# TG 14:1_16:0_18:1

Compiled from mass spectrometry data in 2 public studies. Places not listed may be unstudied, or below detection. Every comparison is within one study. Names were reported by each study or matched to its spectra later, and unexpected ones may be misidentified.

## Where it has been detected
- blood plasma (Homo sapiens); 1 study
- heart (Mus musculus); 1 study
- blood plasma (Mus musculus); 1 study